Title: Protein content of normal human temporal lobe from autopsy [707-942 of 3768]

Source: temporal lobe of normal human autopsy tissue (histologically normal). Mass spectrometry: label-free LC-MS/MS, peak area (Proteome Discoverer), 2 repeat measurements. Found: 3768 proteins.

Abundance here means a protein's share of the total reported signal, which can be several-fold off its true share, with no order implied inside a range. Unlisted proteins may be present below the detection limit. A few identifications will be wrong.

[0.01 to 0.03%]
• ACAT2 Acetyl-CoA acetyltransferase, cytosolic
• ACLY ATP-citrate synthase
• ACTR3B Actin-related protein 3B
• AFG3L2 Mitochondrial inner membrane m-AAA protease component AFG3L2
• AGAP3 Arf-GAP with GTPase, ANK repeat and PH domain-containing protein 3
• AHCYL1 S-adenosylhomocysteine hydrolase-like protein 1
• AHCYL2 Adenosylhomocysteinase 3
• AHSA1 Activator of 90 kDa heat shock protein ATPase homolog 1
• AK5 Adenylate kinase isoenzyme 5
• AKAP12 A-kinase anchor protein 12
• ALDH1A1 Aldehyde dehydrogenase 1A1
• ALDH1B1 Aldehyde dehydrogenase X, mitochondrial
• AP2S1 AP-2 complex subunit sigma
• AP3B2 AP-3 complex subunit beta-2
• AP3D1 AP-3 complex subunit delta-1
• APOE Apolipoprotein E
• APOO MICOS complex subunit MIC26
• ARL3 ADP-ribosylation factor-like protein 3
• ARPC5L Actin-related protein 2/3 complex subunit 5-like protein
• ATIC Bifunctional purine biosynthesis protein ATIC
• ATL1 Atlastin-1
• ATP1B2 Sodium/potassium-transporting ATPase subunit beta-2
• ATP5ME ATP synthase F(0) complex subunit e, mitochondrial
• ATP6AP1 V-type proton ATPase subunit S1
• BAIAP2 BAR/IMD domain-containing adapter protein 2
• BDH1 D-beta-hydroxybutyrate dehydrogenase, mitochondrial
• BLVRA Biliverdin reductase A
• BSN Protein bassoon
• C4A Complement C4-A
• C4B Complement C4-B
• C4BPA C4b-binding protein alpha chain
• CACYBP Calcyclin-binding protein
• CALR Calreticulin
• CAPZA1 F-actin-capping protein subunit alpha-1
• CCT4 T-complex protein 1 subunit delta
• CCT5 T-complex protein 1 subunit epsilon
• CD93 Complement component C1q receptor
• CDH13 Cadherin-13
• CDH2 Cadherin-2
• CDK1 Cyclin-dependent kinase 1
• CDK15 Cyclin-dependent kinase 15
• CDK2 Cyclin-dependent kinase 2
• CDK4 Cyclin-dependent kinase 4
• CDK5 Cyclin-dependent kinase 5
• CDK6 Cyclin-dependent kinase 6
• CDK9 Cyclin-dependent kinase 9
• CLTA Clathrin light chain A
• COTL1 Coactosin-like protein
• COX6C Cytochrome c oxidase subunit 6C
• COX7C Cytochrome c oxidase subunit 7C, mitochondrial
• CPNE8 Copine-8
• CPNE9 Copine-9
• CRYL1 Lambda-crystallin homolog
• CSNK2A1 Casein kinase II subunit alpha
• CTNNA2 Catenin alpha-2
• CYB5B Cytochrome b5 type B
• CYRIB CYFIP-related Rac1 interactor B
• DBN1 Drebrin
• DECR1 2,4-dienoyl-CoA reductase [(3E)-enoyl-CoA-producing], mitochondrial
• DENR Density-regulated protein
• DLG1 Disks large homolog 1
• DLG2 Disks large homolog 2
• DMTN Dematin
• DMXL2 DmX-like protein 2
• DNAJB2 DnaJ homolog subfamily B member 2
• DPYSL4 Dihydropyrimidinase-related protein 4
• DUSP3 Dual specificity protein phosphatase 3
• DYNC1LI2 Cytoplasmic dynein 1 light intermediate chain 2
• DYNLT3 Dynein light chain Tctex-type 3
• EEF1G Elongation factor 1-gamma
• EHD1 EH domain-containing protein 1
• ENOPH1 Enolase-phosphatase E1
• EPB41L2 Band 4.1-like protein 2
• ERP29 Endoplasmic reticulum resident protein 29
• FABP5 Fatty acid-binding protein 5
• FARSA Phenylalanine--tRNA ligase alpha subunit
• FGFR4 Fibroblast growth factor receptor 4
• FGR Tyrosine-protein kinase Fgr
• FXYD7 FXYD domain-containing ion transport regulator 7
• GANAB Neutral alpha-glucosidase AB
• GJA1 Gap junction alpha-1 protein
• GMFB Glia maturation factor beta
• GNPDA1 Glucosamine-6-phosphate deaminase 1
• GRIA2 Glutamate receptor 2
• H1-1 Histone H1.1
• H1-6 Histone H1t
• H3C15 Histone H3.2
• HADH Hydroxyacyl-coenzyme A dehydrogenase, mitochondrial
• HAGH Hydroxyacylglutathione hydrolase, mitochondrial
• HCK Tyrosine-protein kinase HCK
• HNRNPA1 Heterogeneous nuclear ribonucleoprotein A1
• HNRNPA3 Heterogeneous nuclear ribonucleoprotein A3
• HNRNPDL Heterogeneous nuclear ribonucleoprotein D-like
• HNRNPR Heterogeneous nuclear ribonucleoprotein R
• HNRNPU Heterogeneous nuclear ribonucleoprotein U
• IGHG3 Immunoglobulin heavy constant gamma 3
• IPO5 Importin-5
• ITPKB Inositol-trisphosphate 3-kinase B
• JUP Junction plakoglobin
• KIAA0513 Uncharacterized protein KIAA0513
• KIF5A Kinesin heavy chain isoform 5A
• KIF5B Kinesin-1 heavy chain
• KIF5C Kinesin heavy chain isoform 5C
• L1CAM Neural cell adhesion molecule L1
• LANCL2 LanC-like protein 2
• LASP1 LIM and SH3 domain protein 1
• LCK Tyrosine-protein kinase Lck
• LHPP Phospholysine phosphohistidine inorganic pyrophosphate phosphatase
• LYN Tyrosine-protein kinase Lyn
• MAG Myelin-associated glycoprotein
• MAP1LC3B2 Microtubule-associated protein 1 light chain 3 beta 2
• MAP2K1 Dual specificity mitogen-activated protein kinase kinase 1
• MAP2K2 Dual specificity mitogen-activated protein kinase kinase 2
• MAPK10 Mitogen-activated protein kinase 10
• MAT2A S-adenosylmethionine synthase isoform type-2
• MATR3 Matrin-3
• MICOS13 MICOS complex subunit MIC13
• MPI Mannose-6-phosphate isomerase
• MT3 Metallothionein-3
• MYH10 Myosin-10
• MYH11 Myosin-11
• MYH14 Myosin-14
• MYH9 Myosin-9
• MYOM3 Myomesin-3
• NAP1L1 Nucleosome assembly protein 1-like 1
• NDUFB4 NADH dehydrogenase [ubiquinone] 1 beta subcomplex subunit 4
• NDUFB9 NADH dehydrogenase [ubiquinone] 1 beta subcomplex subunit 9
• NDUFC2 NADH dehydrogenase [ubiquinone] 1 subunit C2
• NDUFS5 NADH dehydrogenase [ubiquinone] iron-sulfur protein 5
• NDUFS6 NADH dehydrogenase [ubiquinone] iron-sulfur protein 6, mitochondrial
• NECAB2 N-terminal EF-hand calcium-binding protein 2
• NID1 Nidogen-1
• NIT2 Omega-amidase NIT2
• NSFL1C NSFL1 cofactor p47
• NUTF2 Nuclear transport factor 2
• OGDH 2-oxoglutarate dehydrogenase complex component E1
• OGDHL 2-oxoglutarate dehydrogenase-like, mitochondrial
• ORM1 Alpha-1-acid glycoprotein 1
• PAFAH1B1 Platelet-activating factor acetylhydrolase IB subunit beta
• PAFAH1B3 Platelet-activating factor acetylhydrolase IB subunit alpha1
• PAICS Bifunctional phosphoribosylaminoimidazole carboxylase/phosphoribosylaminoimidazole succinocarboxamide synthetase
• PALM Paralemmin-1
• PC Pyruvate carboxylase, mitochondrial
• PDCD6IP Programmed cell death 6-interacting protein
• PDE2A cGMP-dependent 3',5'-cyclic phosphodiesterase
• PDIA6 Protein disulfide-isomerase A6
• PFDN2 Prefoldin subunit 2
• PFDN4 Prefoldin subunit 4
• PGLS 6-phosphogluconolactonase
• PGRMC1 Membrane-associated progesterone receptor component 1
• PHF24 PHD finger protein 24
• PHYHIP Phytanoyl-CoA hydroxylase-interacting protein
• PHYHIPL Phytanoyl-CoA hydroxylase-interacting protein-like
• PPA1 Inorganic pyrophosphatase
• PPME1 Protein phosphatase methylesterase 1
• PPP1R7 Protein phosphatase 1 regulatory subunit 7
• PPP3CC Serine/threonine-protein phosphatase 2B catalytic subunit gamma isoform
• PPP3R1 Calcineurin subunit B type 1
• PRAF2 PRA1 family protein 2
• PREP Prolyl endopeptidase
• PRRC2A Protein PRRC2A
• PSAT1 Phosphoserine aminotransferase
• PSMA4 Proteasome subunit alpha type-4
• PSMA5 Proteasome subunit alpha type-5
• RAB5A Ras-related protein Rab-5A
• RALA Ras-related protein Ral-A
• RAP1BL Ras-related protein Rap-1b-like protein
• RAP1GDS1 Rap1 GTPase-GDP dissociation stimulator 1
• RAP2A Ras-related protein Rap-2a
• RIMBP2 RIMS-binding protein 2
• RPL12 Large ribosomal subunit protein uL11
• RPL7 Large ribosomal subunit protein uL30
• RPS25 Small ribosomal subunit protein eS25
• RTN3 Reticulon-3
• SAA1 Serum amyloid A-1 protein
• SDHB Succinate dehydrogenase [ubiquinone] iron-sulfur subunit, mitochondrial
• SEPTIN9 Septin-9
• SFXN3 Sideroflexin-3
• SH3BGRL Adapter SH3BGRL
• SH3BGRL2 SH3 domain-binding glutamic acid-rich-like protein 2
• SH3GLB2 Endophilin-B2
• SLC12A7 Solute carrier family 12 member 7
• SLC6A17 Sodium-dependent neutral amino acid transporter SLC6A17
• STX12 Syntaxin-12
• SYNGAP1 Ras/Rap GTPase-activating protein SynGAP
• SYT5 Synaptotagmin-5
• TBCA Tubulin-specific chaperone A
• TMSB10 Thymosin beta-10
• TMT1A Thiol S-methyltransferase TMT1A
• TPT1 Translationally-controlled tumor protein
• TSC22D1 TSC22 domain family protein 1
• VAPA Vesicle-associated membrane protein-associated protein A
• VAT1L Synaptic vesicle membrane protein VAT-1 homolog-like
• VPS29 Vacuolar protein sorting-associated protein 29
• WDR7 WD repeat-containing protein 7

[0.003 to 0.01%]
• AAK1 AP2-associated protein kinase 1
• AK3 GTP:AMP phosphotransferase AK3, mitochondrial
• AK4 Adenylate kinase 4, mitochondrial
• CALB2 Calretinin
• CD44 CD44 antigen
• DBI Acyl-CoA-binding protein
• DCTN1 Dynactin subunit 1
• DLST Dihydrolipoyllysine-residue succinyltransferase component of 2-oxoglutarate dehydrogenase complex, mitochondrial
• EFHD2 EF-hand domain-containing protein D2
• EIF5A Eukaryotic translation initiation factor 5A-1
• FGFR3 Fibroblast growth factor receptor 3
• GCSH Glycine cleavage system H protein, mitochondrial
• GLRX Glutaredoxin-1
• GNG12 Guanine nucleotide-binding protein G(I)/G(S)/G(O) subunit gamma-12
• GNG4 Guanine nucleotide-binding protein G(I)/G(S)/G(O) subunit gamma-4
• GSTM1 Glutathione S-transferase Mu 1
• GSTM4 Glutathione S-transferase Mu 4
• HACD3 Very-long-chain (3R)-3-hydroxyacyl-CoA dehydratase 3
• HMGB1 High mobility group protein B1
• HSDL2 Hydroxysteroid dehydrogenase-like protein 2
• IGHG2 Immunoglobulin heavy constant gamma 2
• MTHFD1 C-1-tetrahydrofolate synthase, cytoplasmic
• NAGK N-acetyl-D-glucosamine kinase
• NAXE NAD(P)H-hydrate epimerase
• NCEH1 Neutral cholesterol ester hydrolase 1
• NDUFA6 NADH dehydrogenase [ubiquinone] 1 alpha subcomplex subunit 6
• NDUFB7 NADH dehydrogenase [ubiquinone] 1 beta subcomplex subunit 7
• NDUFS7 NADH dehydrogenase [ubiquinone] iron-sulfur protein 7, mitochondrial
• NUDT3 Diphosphoinositol polyphosphate phosphohydrolase 1
• PABPC1 Polyadenylate-binding protein 1
• PIP4K2B Phosphatidylinositol 5-phosphate 4-kinase type-2 beta
• PLCB1 1-phosphatidylinositol 4,5-bisphosphate phosphodiesterase beta-1
• PPP2R2A Serine/threonine-protein phosphatase 2A 55 kDa regulatory subunit B alpha isoform
• PPP4C Serine/threonine-protein phosphatase 4 catalytic subunit
• RANBP1 Ran-specific GTPase-activating protein
• S100A13 Protein S100-A13
• SBF1 Myotubularin-related protein 5
• SLC2A3 Solute carrier family 2, facilitated glucose transporter member 3
• SRSF3 Serine/arginine-rich splicing factor 3
• SYN3 Synapsin-3
• TBCB Tubulin-folding cofactor B